Mus musculus Solute carrier family 25 member 34 (Slc25a34)

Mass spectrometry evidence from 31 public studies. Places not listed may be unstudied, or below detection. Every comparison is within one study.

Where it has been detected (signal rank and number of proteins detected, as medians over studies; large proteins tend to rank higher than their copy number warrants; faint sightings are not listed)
• cardiomyocytes — no. 2000 of 5800 (2 studies, 1700 to 2300)
• left ventricle — no. 1900 of 4800 (3 studies, 1600 to 2900)
• kidney tubules — no. 3000 of 6100 (2 studies, 2800 to 3100)
• heart — no. 2700 of 4800 (13 studies, middle half 2300 to 2900)
• right ventricle — no. 2800 of 4900 (3 studies, 1400 to 3100)
• heart left ventricle — no. 3100 of 5100 (1 study)
• brown adipose tissue — no. 4800 of 7900 (1 study)
• thoracic aorta — no. 5300 of 7900 (1 study)
• kidney — no. 6700 of 11000 (1 study)

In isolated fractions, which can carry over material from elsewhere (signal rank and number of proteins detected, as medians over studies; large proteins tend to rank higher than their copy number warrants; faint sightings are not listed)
• heart, mitochondria — no. 600 of 3000 (1 study)

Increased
• Mtch2 siRNA knockdown vs control siRNA, in mitochondria isolated from immortalized mouse brown adipocytes differentiated in culture: 1.7-fold (n=4)

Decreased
• wild-type C. rodentium-attached cells (6 dpi) vs uninfected, in EpCAM+ colonic epithelial cells sorted from distal colon of C57BL/6 mice: 3.2-fold (n=3)
• CRM12 C. rodentium-attached cells (6 dpi) vs uninfected, in EpCAM+ colonic epithelial cells sorted from distal colon of C57BL/6 mice: 2.3-fold (n=3)
• heterozygous Chchd10 mutant knock-in vs wild type, in heart tissue of mice: 2.8-fold (n=4)
• AAV wild-type Rbm20 vs PBS, in wild-type mice, in hearts of mice: 1.4-fold (n=4)
• Rbm20-R636Q homozygous (DCM) vs wild type, both given PBS, in hearts of mice: 2-fold (n=4)
• Ndufs4 knockout vs non-targeting control, in allograft tumors of mouse melanoma cells grown in C57BL/6 mice: 1.5-fold (n=4)
• Pkp2 conditional knockout vs control, in right ventricle of mice: 1.5-fold (n=5)

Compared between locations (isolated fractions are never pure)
• right atrium vs right ventricle, in heart tissue of mice: quantified only in right ventricle (n=3)